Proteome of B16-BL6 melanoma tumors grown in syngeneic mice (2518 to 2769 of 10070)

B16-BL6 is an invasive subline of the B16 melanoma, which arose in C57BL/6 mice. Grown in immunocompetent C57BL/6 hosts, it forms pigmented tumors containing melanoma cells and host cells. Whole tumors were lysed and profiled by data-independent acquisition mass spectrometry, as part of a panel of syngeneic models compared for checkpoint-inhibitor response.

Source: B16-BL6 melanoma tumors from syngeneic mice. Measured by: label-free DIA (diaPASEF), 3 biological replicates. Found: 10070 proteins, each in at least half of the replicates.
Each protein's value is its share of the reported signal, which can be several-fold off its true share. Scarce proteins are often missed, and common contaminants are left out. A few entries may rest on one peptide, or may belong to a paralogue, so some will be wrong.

Ras-related GTP-binding protein A (Rraga) [Q80X95]: 52 ppm; U3 small nucleolar RNA-associated protein 6 homolog (Utp6) [Q8VCY6]: 52 ppm; Transducin beta-like protein 2 (Tbl2) [Q9R099]: 52 ppm; Sulfhydryl oxidase 2 (Qsox2) [Q3TMX7]: 52 ppm; Metastasis-associated protein MTA3 (Mta3) [Q924K8]: 52 ppm; Bystin (Bysl) [O54825]: 51 ppm; DNA-directed RNA polymerases I and III subunit RPAC1 (Polr1c) [P52432]: 51 ppm; Isochorismatase domain-containing protein 1 (Isoc1) [Q91V64]: 51 ppm; Presenilin-associated rhomboid-like protein, mitochondrial (Parl) [Q5XJY4]: 51 ppm; NADH-ubiquinone oxidoreductase chain 4 (Mtnd4) [P03911]: 51 ppm; Reticulophagy regulator 2 (Retreg2) [Q6NS82]: 51 ppm; Heat shock 70 kDa protein 4L (Hspa4l) [P48722]: 51 ppm; Xaa-Pro dipeptidase (Pepd) [Q11136]: 51 ppm; NEDD4-like E3 ubiquitin-protein ligase WWP1 (Wwp1) [Q8BZZ3]: 51 ppm; Symplekin (Sympk) [Q80X82]: 51 ppm; Phosducin-like protein 3 (Pdcl3) [Q8BVF2]: 51 ppm; Serine/arginine repetitive matrix protein 2 (Srrm2) [Q8BTI8]: 51 ppm; Calcium/calmodulin-dependent protein kinase type II subunit gamma (Camk2g) [Q923T9]: 51 ppm; Gamma-secretase subunit PEN-2 (Psenen) [Q9CQR7]: 51 ppm; Beta-1-syntrophin (Sntb1) [Q99L88]: 51 ppm; Protein MAK16 homolog (Mak16) [Q8BGS0]: 51 ppm; Transcriptional repressor CTCF (Ctcf) [Q61164]: 51 ppm; TBC1 domain family member 17 (Tbc1d17) [Q8BYH7]: 51 ppm; Cell division cycle protein 16 homolog (Cdc16) [Q8R349]: 51 ppm; DCN1-like protein 4 (Dcun1d4) [Q8CCA0]: 51 ppm; Serine hydrolase BPHL (Bphl) [Q8R164]: 51 ppm.
All-trans-retinol 13,14-reductase (Retsat) [Q64FW2]: 51 ppm; Translational activator of cytochrome c oxidase 1 (Taco1) [Q8K0Z7]: 51 ppm; Dedicator of cytokinesis protein 10 (Dock10) [Q8BZN6]: 51 ppm; Protein JTB (Jtb) [O88824]: 51 ppm; Peptidyl-prolyl cis-trans isomerase FKBP8 (Fkbp8) [O35465]: 51 ppm; Sorbitol dehydrogenase (Sord) [Q64442]: 51 ppm; Protein C10 (Grcc10) [O35127]: 51 ppm; Creatine kinase M-type (Ckm) [P07310]: 51 ppm; 2'-5'-oligoadenylate synthase 1A (Oas1a) [P11928]: 51 ppm; Adenylyltransferase and sulfurtransferase MOCS3 (Mocs3) [A2BDX3]: 51 ppm; Glycosaminoglycan xylosylkinase (Fam20b) [Q8VCS3]: 51 ppm; Ras-related protein Rab-34 (Rab34) [Q64008]: 51 ppm; Rho guanine nucleotide exchange factor 1 (Arhgef1) [Q61210]: 51 ppm; Striatin-interacting protein 1 (Strip1) [Q8C079]: 51 ppm; UDP-glucuronic acid decarboxylase 1 (Uxs1) [Q91XL3]: 50 ppm; Serine/threonine-protein kinase DCLK1 (Dclk1) [Q9JLM8]: 50 ppm; Large ribosomal subunit protein mL44 (Mrpl44) [Q9CY73]: 50 ppm; Transmembrane protein 70, mitochondrial (Tmem70) [Q921N7]: 50 ppm; Large neutral amino acids transporter small subunit 1 (Slc7a5) [Q9Z127]: 50 ppm; ADP-ribosylation factor GTPase-activating protein 1 (Arfgap1) [Q9EPJ9]: 50 ppm; UDP-N-acetylglucosamine--dolichyl-phosphate N-acetylglucosaminephosphotransferase (Dpagt1) [P42867]: 50 ppm; Trafficking protein particle complex subunit 3 (Trappc3) [O55013]: 50 ppm; Proton-activated chloride channel (Pacc1) [Q9D771]: 50 ppm; Signal transducer and transcription activator 6 (Stat6) [P52633]: 50 ppm; Migration and invasion enhancer 1 (Mien1) [Q9CQ86]: 50 ppm; Lipid scramblase CLPTM1L (Clptm1l) [Q8BXA5]: 50 ppm.
Oxysterol-binding protein-related protein 8 (Osbpl8) [B9EJ86]: 50 ppm; Talin-2 (Tln2) [Q71LX4]: 50 ppm; COP9 signalosome complex subunit 6 (Cops6) [O88545]: 50 ppm; Fumarylacetoacetase (Fah) [P35505]: 50 ppm; Ribosome biogenesis protein BRX1 homolog (Brix1) [Q9DCA5]: 50 ppm; Ephrin type-A receptor 6 (Epha6) [Q62413]: 50 ppm; Renin receptor (Atp6ap2) [Q9CYN9]: 50 ppm; DNA ligase 1 (Lig1) [P37913]: 50 ppm; NIPA-like protein 3 (Nipal3) [Q8BGN5]: 50 ppm; Scaffold protein ILK (Ilk) [O55222]: 50 ppm; Kinesin-like protein KIF3B (Kif3b) [Q61771]: 50 ppm; Cysteine sulfinic acid decarboxylase (Csad) [Q9DBE0]: 50 ppm; Quinone oxidoreductase (Cryz) [P47199]: 50 ppm; Hydroxymethylglutaryl-CoA lyase, mitochondrial (Hmgcl) [P38060]: 50 ppm; 5,6-dihydroxyindole-2-carboxylic acid oxidase (Tyrp1) [P07147]: 49 ppm; Replication protein A 14 kDa subunit (Rpa3) [Q9CQ71]: 49 ppm; Serine/threonine-protein kinase WNK1 (Wnk1) [P83741]: 49 ppm; ADP-ribosylation factor-binding protein GGA1 (Gga1) [Q8R0H9]: 49 ppm; Small ribosomal subunit protein mS31 (Mrps31) [Q61733]: 49 ppm; Pleiotropic regulator 1 (Plrg1) [Q922V4]: 49 ppm; Legumain (Lgmn) [O89017]: 49 ppm; Plasma kallikrein (Klkb1) [P26262]: 49 ppm; Ubiquitin-conjugating enzyme E2 G2 (Ube2g2) [P60605]: 49 ppm; DNA-directed RNA polymerase II subunit RPB3 (Polr2c) [P97760]: 49 ppm; Dual E2 ubiquitin-conjugating enzyme/E3 ubiquitin-protein ligase BIRC6 (Birc6) [O88738]: 49 ppm; Transcription elongation factor SPT6 (Supt6h) [Q62383]: 49 ppm.
Putative RNA-binding protein Luc7-like 1 (Luc7l) [Q9CYI4]: 49 ppm; Syntaxin-binding protein 3 (Stxbp3) [Q60770]: 49 ppm; Striatin-3 (Strn3) [Q9ERG2]: 49 ppm; Phosphatidylinositol transfer protein alpha isoform (Pitpna) [P53810]: 49 ppm; Ephrin type-A receptor 7 (Epha7) [Q61772]: 49 ppm; Synaptosomal-associated protein 29 (Snap29) [Q9ERB0]: 49 ppm; RalBP1-associated Eps domain-containing protein 1 (Reps1) [O54916]: 49 ppm; Eukaryotic translation initiation factor 1A, X-chromosomal (Eif1ax) [Q8BMJ3]: 49 ppm; Proto-oncogene vav (Vav1) [P27870]: 49 ppm; Tumor susceptibility gene 101 protein (Tsg101) [Q61187]: 49 ppm; Inosine triphosphate pyrophosphatase (Itpa) [Q9D892]: 49 ppm; c-Myc-binding protein (Mycbp) [Q9EQS3]: 49 ppm; Small subunit processome component 20 homolog (Utp20) [Q5XG71]: 49 ppm; Pre-mRNA 3'-end-processing factor FIP1 (Fip1l1) [Q9D824]: 49 ppm; Ras GTPase-activating-like protein IQGAP2 (Iqgap2) [Q3UQ44]: 49 ppm; Ribosome maturation protein SBDS (Sbds) [P70122]: 49 ppm; Rab3 GTPase-activating protein non-catalytic subunit (Rab3gap2) [Q8BMG7]: 48 ppm; Nucleolar protein 14 (Nop14) [Q8R3N1]: 48 ppm; ATP-dependent RNA helicase DHX30 (Dhx30) [Q99PU8]: 48 ppm; Uncharacterized protein FLJ45252 homolog (Q6PIU9): 48 ppm; NEDD8-activating enzyme E1 catalytic subunit (Uba3) [Q8C878]: 48 ppm; RNA-binding protein 12 (Rbm12) [Q8R4X3]: 48 ppm; Nucleoporin NDC1 (Ndc1) [Q8VCB1]: 48 ppm; Cholinephosphotransferase 1 (Chpt1) [Q8C025]: 48 ppm; Inner nuclear membrane protein Man1 (Lemd3) [Q9WU40]: 48 ppm; Nuclear pore glycoprotein p62 (Nup62) [Q63850]: 48 ppm.
GTPase-activating protein and VPS9 domain-containing protein 1 (Gapvd1) [Q6PAR5]: 48 ppm; U6 snRNA-associated Sm-like protein LSm5 (Lsm5) [P62322]: 48 ppm; Immunoglobulin superfamily member 3 (Igsf3) [Q6ZQA6]: 48 ppm; Presenilin-1 (Psen1) [P49769]: 48 ppm; Synaptojanin-2-binding protein (Synj2bp) [Q9D6K5]: 48 ppm; Lymphocyte antigen 75 (Ly75) [Q60767]: 48 ppm; Uncharacterized protein KIAA2013 (Kiaa2013) [Q91X21]: 48 ppm; NADH dehydrogenase [ubiquinone] 1 alpha subcomplex assembly factor 4 (Ndufaf4) [Q9D1H6]: 48 ppm; Bis(5'-adenosyl)-triphosphatase enpp4 (Enpp4) [Q8BTJ4]: 48 ppm; Pre-mRNA-processing factor 17 (Cdc40) [Q9DC48]: 48 ppm; Small ribosomal subunit protein uS11m (Mrps11) [Q9DCA2]: 48 ppm; Proto-oncogene tyrosine-protein kinase Src (Src) [P05480]: 48 ppm; Integrin alpha-11 (Itga11) [P61622]: 48 ppm, seen in 2 of 3; WD repeat-containing protein 3 (Wdr3) [Q8BHB4]: 48 ppm; RNA-binding motif, single-stranded-interacting protein 1 (Rbms1) [Q91W59]: 48 ppm; Glutathione S-transferase 3, mitochondrial (Mgst3) [Q9CPU4]: 48 ppm; Maleylacetoacetate isomerase (Gstz1) [Q9WVL0]: 48 ppm; LanC-like protein 2 (Lancl2) [Q9JJK2]: 48 ppm; Proteasome subunit beta type-8 (Psmb8) [P28063]: 47 ppm; Protein PRRC2A (Prrc2a) [Q7TSC1]: 47 ppm; CDK5 regulatory subunit-associated protein 3 (Cdk5rap3) [Q99LM2]: 47 ppm; Large ribosomal subunit protein mL62 (Mrpl58) [Q8R035]: 47 ppm; TLC domain-containing protein 4 (Tlcd4) [Q8CGF5]: 47 ppm; Protein AMBP (Ambp) [Q07456]: 47 ppm; Endoplasmic reticulum mannosyl-oligosaccharide 1,2-alpha-mannosidase (Man1b1) [A2AJ15]: 47 ppm; DDB1- and CUL4-associated factor 8 (Dcaf8) [Q8N7N5]: 47 ppm.
Nestin (Nes) [Q6P5H2]: 47 ppm; SNARE-associated protein Snapin (Snapin) [Q9Z266]: 47 ppm; Arpin (Arpin) [Q9D0A3]: 47 ppm; Asparaginyl-tRNA synthetase (Nars2) [Q8BGV0]: 47 ppm; Superkiller complex protein 8 (Skic8) [Q9ERF3]: 47 ppm; Large ribosomal subunit protein bL20m (Mrpl20) [Q9CQL4]: 47 ppm; Unconventional myosin-Ie (Myo1e) [E9Q634]: 47 ppm; Quinone oxidoreductase-like protein 1 (Cryzl1) [Q921W4]: 47 ppm; Ribosomal protein S6 kinase beta-2 (Rps6kb2) [Q9Z1M4]: 47 ppm; MAP/microtubule affinity-regulating kinase 3 (Mark3) [Q03141]: 47 ppm; 2-oxoglutarate and iron-dependent oxygenase domain-containing protein 3 (Ogfod3) [Q9D136]: 47 ppm; Bromodomain-containing protein 4 (Brd4) [Q9ESU6]: 47 ppm; DNA-directed RNA polymerases I, II, and III subunit RPABC3 (Polr2h) [Q923G2]: 47 ppm; Mitochondrial import receptor subunit TOM5 homolog (Tomm5) [B1AXP6]: 47 ppm; Cytoplasmic aconitate hydratase (Aco1) [P28271]: 47 ppm; 5'-deoxynucleotidase HDDC2 (Hddc2) [Q3SXD3]: 47 ppm; Cytochrome b-245 chaperone 1 (Cybc1) [Q3TYS2]: 47 ppm; Dolichyl pyrophosphate Man9GlcNAc2 alpha-1,3-glucosyltransferase (Alg6) [Q3TAE8]: 47 ppm; Serine/threonine-protein phosphatase 6 regulatory subunit 3 (Ppp6r3) [Q922D4]: 47 ppm; Small ribosomal subunit protein bS1m (Mrps28) [Q9CY16]: 47 ppm; Kunitz-type protease inhibitor 2 (Spint2) [Q9WU03]: 47 ppm; Acyl-CoA (8-3)-desaturase (Fads1) [Q920L1]: 47 ppm; U4/U6.U5 tri-snRNP-associated protein 1 (Sart1) [Q9Z315]: 47 ppm; CD166 antigen (Alcam) [Q61490]: 47 ppm; Cytochrome c oxidase assembly protein COX14 (Cox14) [Q8BH51]: 47 ppm; Sodium/potassium/calcium exchanger 5 (Slc24a5) [Q8C261]: 47 ppm.
Exosome complex component MTR3 (Exosc6) [Q8BTW3]: 47 ppm; 2-amino-3-ketobutyrate coenzyme A ligase, mitochondrial (Gcat) [O88986]: 47 ppm; Inositol 1,4,5-trisphosphate-gated calcium channel ITPR1 (Itpr1) [P11881]: 47 ppm; Heat shock protein beta-3 (Hspb3) [Q9QZ57]: 47 ppm; DNA excision repair protein ERCC-6-like (Ercc6l) [Q8BHK9]: 47 ppm; Zinc transporter ZIP10 (Slc39a10) [Q6P5F6]: 47 ppm; Serine/threonine-protein phosphatase 6 catalytic subunit (Ppp6c) [Q9CQR6]: 47 ppm; Exosome complex component RRP4 (Exosc2) [Q8VBV3]: 47 ppm; Mothers against decapentaplegic homolog 1 (Smad1) [P70340]: 47 ppm; GTP-binding protein 1 (Gtpbp1) [O08582]: 47 ppm; Plasma protease C1 inhibitor (Serping1) [P97290]: 47 ppm; Choline-phosphate cytidylyltransferase A (Pcyt1a) [P49586]: 46 ppm; Protein O-GlcNAcase (Oga) [Q9EQQ9]: 46 ppm; Vacuolar protein sorting-associated protein 26B (Vps26b) [Q8C0E2]: 46 ppm; Elongator complex protein 3 (Elp3) [Q9CZX0]: 46 ppm; 4-aminobutyrate aminotransferase, mitochondrial (Abat) [P61922]: 46 ppm; Elongation factor-like GTPase 1 (Efl1) [Q8C0D5]: 46 ppm; Acyl-CoA dehydrogenase family member 10 (Acad10) [Q8K370]: 46 ppm; Lysosomal Pro-X carboxypeptidase (Prcp) [Q7TMR0]: 46 ppm; Translation factor Guf1, mitochondrial (Guf1) [Q8C3X4]: 46 ppm; Ubiquitin-associated domain-containing protein 1 (Ubac1) [Q8VDI7]: 46 ppm; Ras-related protein Rab-9A (Rab9a) [Q9R0M6]: 46 ppm; Exosome complex exonuclease RRP44 (Dis3) [Q9CSH3]: 46 ppm; Golgin subfamily A member 5 (Golga5) [Q9QYE6]: 46 ppm; Probable glutathione peroxidase 8 (Gpx8) [Q9D7B7]: 46 ppm; Glutathione S-transferase LANCL1 (Lancl1) [O89112]: 46 ppm.
Polyhomeotic-like protein 2 (Phc2) [Q9QWH1]: 46 ppm; Immunoglobulin kappa chain variable 12-41 (Igkv12-41) [P01635]: 46 ppm; LYR motif-containing protein 2 (Lyrm2) [Q8R033]: 46 ppm; Transmembrane protein 263 (Tmem263) [Q9DAM7]: 46 ppm; Nucleolar protein 6 (Nol6) [Q8R5K4]: 46 ppm; Cleavage and polyadenylation specificity factor subunit 2 (Cpsf2) [O35218]: 46 ppm; WD repeat-containing protein 5 (Wdr5) [P61965]: 46 ppm; 17S U2 SnRNP complex component HTATSF1 (Htatsf1) [Q8BGC0]: 46 ppm; WD repeat-containing protein 74 (Wdr74) [Q8VCG3]: 46 ppm; DNA mismatch repair protein Msh6 (Msh6) [P54276]: 46 ppm; Voltage-gated hydrogen channel 1 (Hvcn1) [Q3U2S8]: 46 ppm; CMP-N-acetylneuraminate-beta-galactosamide-alpha-2,3-sialyltransferase 4 (St3gal4) [Q91Y74]: 46 ppm; Inositol monophosphatase 2 (Impa2) [Q91UZ5]: 46 ppm; Ribonucleoprotein PTB-binding 1 (Raver1) [Q9CW46]: 46 ppm; Tight junction protein 1 (Tjp1) [P39447]: 46 ppm; Forkhead box protein K1 (Foxk1) [P42128]: 46 ppm; Ubiquinone biosynthesis monooxygenase COQ6, mitochondrial (Coq6) [Q8R1S0]: 46 ppm; Phosphatidylinositol 4-kinase type 2-alpha (Pi4k2a) [Q2TBE6]: 46 ppm; Growth factor receptor-bound protein 2 (Grb2) [Q60631]: 46 ppm; COMM domain-containing protein 10 (Commd10) [Q8JZY2]: 46 ppm; Dystrophin (Dmd) [P11531]: 46 ppm; Pseudouridylate synthase 1 homolog (Pus1) [Q9WU56]: 46 ppm; NAD-dependent protein deacetylase sirtuin-2 (Sirt2) [Q8VDQ8]: 46 ppm; Large ribosomal subunit protein eL39 (Rpl39) [P62892]: 46 ppm; Phosphatidylinositol 5-phosphate 4-kinase type-2 gamma (Pip4k2c) [Q91XU3]: 46 ppm; Serine/threonine-protein phosphatase 2A 56 kDa regulatory subunit epsilon isoform (Ppp2r5e) [Q61151]: 46 ppm.
3-oxoacyl-[acyl-carrier-protein] reductase (Cbr4) [Q91VT4]: 46 ppm; Protein MIX23 (Mix23) [Q8R3Q6]: 46 ppm; N-acetylgalactosamine kinase (Galk2) [Q68FH4]: 46 ppm; Argininosuccinate lyase (Asl) [Q91YI0]: 46 ppm; Major facilitator superfamily domain-containing protein 10 (Mfsd10) [Q9D2V8]: 46 ppm; Alpha-synuclein (Snca) [O55042]: 46 ppm; Phosphatidylinositol-glycan-specific phospholipase D (Gpld1) [O70362]: 46 ppm; Inactive hydroxysteroid dehydrogenase-like protein 1 (Hsdl1) [Q8BTX9]: 45 ppm; Mitogen-activated protein kinase 14 (Mapk14) [P47811]: 45 ppm; Beta-2-microglobulin (B2m) [P01887]: 45 ppm; Rab3 GTPase-activating protein catalytic subunit (Rab3gap1) [Q80UJ7]: 45 ppm; 3-keto-steroid reductase/17-beta-hydroxysteroid dehydrogenase 7 (Hsd17b7) [O88736]: 45 ppm; Tubulin gamma-1 chain (Tubg1) [P83887]: 45 ppm; Mitofusin-1 (Mfn1) [Q811U4]: 45 ppm; Zyxin (Zyx) [Q62523]: 45 ppm; Condensin complex subunit 2 (Ncaph) [Q8C156]: 45 ppm; E3 ubiquitin ligase Rnf121 (Rnf121) [Q8R1Z9]: 45 ppm; Translation initiation factor eIF2B subunit alpha (Eif2b1) [Q99LC8]: 45 ppm; Guanine nucleotide-binding protein G(o) subunit alpha (Gnao1) [P18872]: 45 ppm; Actin-related protein 2/3 complex subunit 1A (Arpc1a) [Q9R0Q6]: 45 ppm; Replication factor C subunit 3 (Rfc3) [Q8R323]: 45 ppm; Thymidine kinase, cytosolic (Tk1) [P04184]: 45 ppm; Glycerol-3-phosphate dehydrogenase 1-like protein (Gpd1l) [Q3ULJ0]: 45 ppm; Calcium/calmodulin-dependent protein kinase type 1 (Camk1) [Q91YS8]: 45 ppm; T-cell immunomodulatory protein (Itfg1) [Q99KW9]: 45 ppm; Schlafen family member 8 (Slfn8) [B1ARD8]: 45 ppm.
TBC1 domain family member 9B (Tbc1d9b) [Q5SVR0]: 45 ppm; SWI/SNF-related matrix-associated actin-dependent regulator of chromatin subfamily E member 1 (Smarce1) [O54941]: 45 ppm; Interferon-induced 35 kDa protein homolog (Ifi35) [Q9D8C4]: 45 ppm; Periodic tryptophan protein 1 homolog (Pwp1) [Q99LL5]: 45 ppm; Tyrosine-protein phosphatase non-receptor type 11 (Ptpn11) [P35235]: 45 ppm; Protein Noxp20 (Fam114a1) [Q9D281]: 45 ppm; Serine/threonine-protein kinase VRK1 (Vrk1) [Q80X41]: 45 ppm; Serine/threonine-protein kinase mTOR (Mtor) [Q9JLN9]: 45 ppm; Protein-L-histidine N-pros-methyltransferase (Mettl9) [Q9EPL4]: 45 ppm; Ig kappa chain V-II region 26-10 (P01631): 45 ppm; Transmembrane 7 superfamily member 3 (Tm7sf3) [Q9CRG1]: 45 ppm; Disintegrin and metalloproteinase domain-containing protein 17 (Adam17) [Q9Z0F8]: 44 ppm; CCR4-NOT transcription complex subunit 10 (Cnot10) [Q8BH15]: 44 ppm; Transient receptor potential cation channel subfamily V member 2 (Trpv2) [Q9WTR1]: 44 ppm; ATP synthase F(0) complex subunit a (Mtatp6) [P00848]: 44 ppm; Elongator complex protein 1 (Elp1) [Q7TT37]: 44 ppm; Nucleoplasmin-3 (Npm3) [Q9CPP0]: 44 ppm; Ras-related protein Rab-12 (Rab12) [P35283]: 44 ppm.